# Ile-His

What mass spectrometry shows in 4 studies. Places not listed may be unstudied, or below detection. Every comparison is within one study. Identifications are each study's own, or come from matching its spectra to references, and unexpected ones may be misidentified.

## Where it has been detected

- jejunum lumen (Homo sapiens)	1 study
- A549 cells (Homo sapiens)	1 study
- A549 cells (Homo sapiens with Rickettsia parkeri)	1 study
- cecal contents (Mus musculus)	1 study
- cecal contents (Mus musculus with Eggerthella lenta)	1 study
- large intestine contents (Mus musculus)	1 study
- large intestine contents (Mus musculus with Eggerthella lenta)	1 study
- small intestine contents (Mus musculus)	1 study
- small intestine contents (Mus musculus with Eggerthella lenta)	1 study
- small intestine lumen (microbial community with Homo sapiens)	1 study
- stool (microbial community with Homo sapiens)	1 study